== Rat plasma lipids after versus before a single meal on a low-fat control diet ==

Rats kept on a low-fat control diet were sampled by cardiac puncture either before or after a single meal. Plasma lipids were compared by positive-mode LC-MS. After a meal, plasma contains intestinal chylomicrons carrying dietary fat in addition to liver-derived lipoproteins. Feeding also lowers fatty-acid oxidation.

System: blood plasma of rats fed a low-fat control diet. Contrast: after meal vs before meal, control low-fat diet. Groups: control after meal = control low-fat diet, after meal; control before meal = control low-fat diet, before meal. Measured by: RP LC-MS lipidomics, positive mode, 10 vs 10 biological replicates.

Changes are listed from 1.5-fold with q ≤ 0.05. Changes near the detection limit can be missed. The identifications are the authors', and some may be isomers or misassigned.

Of 430 compounds tested, 78 were higher and 42 lower in “control after meal” than in “control before meal”.

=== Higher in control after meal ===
Compound	Fold change	Same direction in	q
TG O-17:0_18:1_18:1	3.6-fold	10/10	0.0003
TG O-18:0_18:1_18:2	3.4-fold	10/10	0.0008
TG 16:0_18:2_30:1	3.2-fold	10/10	0.001
TG 60:4	2.8-fold	9/10	0.0002
TG 18:1_18:1_24:1	2.7-fold	9/10	0.0003
TG 58:2	2.7-fold	9/10	0.0003
TG 62:4	2.7-fold	10/10	0.0002
PC 17:1_20:4	2.7-fold	8/10	0.009
TG O-52:2	2.7-fold	10/10	7e-05
TG 62:2	2.6-fold	10/10	0.001
TG 58:3	2.6-fold	9/10	0.0002
TG 56:1	2.5-fold	9/10	0.0008
TG 21:0_18:1_18:2	2.5-fold	10/10	0.0004
TG 56:2	2.5-fold	9/10	0.0003
TG 64:4	2.5-fold	10/10	0.0003
TG 60:2	2.5-fold	10/10	0.0004
TG 62:3	2.5-fold	9/10	0.0004
TG 53:1	2.5-fold	9/10	0.0009
TG 18:0_18:1_26:1	2.5-fold	10/10	0.0004
TG O-17:0_18:0_18:1	2.4-fold	10/10	0.004
TG 60:3	2.4-fold	9/10	0.0005
TG 55:2	2.4-fold	10/10	0.0007
TG 54:1	2.4-fold	9/10	0.001
TG 16:0_18:1_26:0	2.4-fold	10/10	0.0008
TG 62:1	2.4-fold	10/10	0.0007
TG 16:0_17:0_18:0	2.3-fold	9/10	0.002
TG 52:0	2.3-fold	9/10	0.003
TG 64:2	2.3-fold	10/10	0.0007
TG 60:5	2.3-fold	9/10	0.0007
TG 58:1	2.3-fold	9/10	0.001
TG 25:0_18:1_18:2	2.3-fold	10/10	0.0008
TG 23:0_18:2_18:2	2.3-fold	9/10	0.005
TG 56:0	2.3-fold	9/10	0.002
TG O-18:0_16:0_18:1	2.2-fold	10/10	0.0007
TG 55:1	2.2-fold	10/10	0.002
TG 58:0	2.2-fold	9/10	0.001
TG 57:2	2.2-fold	10/10	0.0008
TG 54:0	2.2-fold	9/10	0.003
TG 59:3	2.2-fold	9/10	0.001
TG 18:0_19:0_18:1	2.2-fold	9/10	0.001
TG O-18:1_18:0_18:1	2.2-fold	10/10	0.0004
TG 50:0	2.2-fold	8/10	0.009
TG 42:0	2.2-fold	10/10	0.01
TG 60:1	2.1-fold	9/10	0.002
TG 18:1_18:2_18:1;O	2.1-fold	9/10	0.001
TG 18:2_18:2_18:2;O	2.1-fold	10/10	0.0005
TG 18:0_18:2_25:0	2.1-fold	10/10	0.004
TG 52:1	2.1-fold	8/10	0.01
TG O-18:0_18:1_18:1	2.1-fold	10/10	0.0003
TG 18:1_18:2_18:2;O	2.1-fold	9/10	0.004
TG 16:0_18:0_18:0	2-fold	8/10	0.01
TG 51:1	2-fold	8/10	0.008
TG 59:2	2-fold	9/10	0.003
TG 16:0_18:0_22:0	2-fold	9/10	0.006
TG O-22:0_18:1_20:1	2-fold	10/10	0.003
TG O-16:0_18:0_18:1	2-fold	10/10	0.0007
PE 18:0_18:1	1.9-fold	9/10	0.006
TG 49:0	1.9-fold	9/10	0.01
TG 57:1	1.9-fold	10/10	0.02
TG 16:0_18:2_18:3;O	1.9-fold	10/10	0.006
TG 16:0_25:0_18:1	1.9-fold	10/10	0.01
TG 53:0	1.9-fold	9/10	0.01
TG 53:2	1.9-fold	8/10	0.02
DG 18:1_22:4	1.9-fold	8/10	0.04
DG 40:5	1.8-fold	9/10	0.04
PE 18:0_18:2	1.8-fold	9/10	0.002
TG 18:1_20:1_20:2	1.8-fold	9/10	0.002
TG 56:5	1.8-fold	9/10	0.009
TG 16:0_18:2_18:2;O	1.7-fold	10/10	0.006
TG 56:4	1.7-fold	8/10	0.02
TG O-19:0_18:2_21:0	1.7-fold	10/10	0.002
TG 60:6	1.7-fold	9/10	0.04
TG 19:0_18:1_18:1	1.6-fold	8/10	0.02
TG O-18:0_16:0_18:0	1.6-fold	10/10	0.003
TG O-22:0_18:0_18:1	1.6-fold	10/10	0.02
TG 18:0_18:0_18:1	1.6-fold	8/10	0.04
PC 17:2_20:4	1.5-fold	9/10	0.02
TG O-20:0_16:0_18:1	1.5-fold	10/10	0.002

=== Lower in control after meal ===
Compound	Fold change	Same direction in	q
PC 40:9	5.6-fold	10/10	7e-05
TG 20:4_20:5_20:5	5.1-fold	6/6	0.0009
TG 62:15	5-fold	8/8	0.0008
TG 18:2_20:5_20:5	4.8-fold	10/10	7e-06
TG 58:12	4.5-fold	10/10	7e-06
TG 16:0_18:5_22:6	4.1-fold	10/10	0.0002
TG 18:2_20:5_22:6	3.6-fold	10/10	5e-05
CAR 18:2	3.2-fold	9/10	0.0009
CAR 18:1	3.2-fold	9/10	0.0008
TG 18:1_20:4_22:6	2.8-fold	9/10	0.002
CAR 16:0	2.6-fold	9/10	0.001
TG 18:2_22:5_22:6	2.6-fold	10/10	0.001
TG 56:10	2.6-fold	10/10	0.0005
TG 18:2_20:4_20:4	2.4-fold	10/10	0.001
TG 18:1_22:5_22:6	2.3-fold	8/10	0.007
TG 18:2_18:3_22:6	2.3-fold	10/10	0.0002
TG 18:2_20:4_20:5	2.3-fold	10/10	0.0002
LPC 20:5	2.2-fold	10/10	7e-05
TG 62:14	2.1-fold	10/10	0.001
TG 18:1_22:6_22:6	2.1-fold	9/10	0.006
TG 56:9	2-fold	8/10	0.01
TG 18:1_18:2_22:6	2-fold	8/10	0.007
TG 20:4_20:4_20:4	2-fold	10/10	0.001
TG 54:8	1.9-fold	10/10	0.0007
LPC 20:3/0:0	1.9-fold	10/10	7e-05
TG 54:9	1.8-fold	8/10	0.03
TG 18:2_16:3_18:3	1.8-fold	8/10	0.02
PC 42:9	1.8-fold	9/10	0.006
TG 58:9	1.8-fold	9/10	0.007
PC 16:1_20:4	1.8-fold	10/10	7e-05
TG 18:1_20:3_22:6	1.8-fold	8/10	0.01
LPC 16:1	1.7-fold	9/10	0.001
TG 50:6	1.7-fold	8/10	0.03
LPC 22:5	1.7-fold	10/10	0.006
CE 16:1	1.7-fold	8/10	0.01
TG 58:10	1.6-fold	9/10	0.007
TG 58:8	1.6-fold	9/10	0.02
CE 20:5	1.6-fold	8/10	0.05
LPC 20:2	1.6-fold	10/10	0.001
PC 16:1_22:6	1.5-fold	10/10	0.006
TG 60:11	1.5-fold	8/10	0.03
LPC 22:6	1.5-fold	9/10	0.01

Triacylglycerols with saturated, monounsaturated or very long acyl chains and several ether-linked TGs rose after the meal. TGs carrying 20:5 and 22:6 fell. Acylcarnitines 16:0, 18:1 and 18:2 were about 2.6- to 3.2-fold lower, consistent with feeding suppressing fatty-acid oxidation.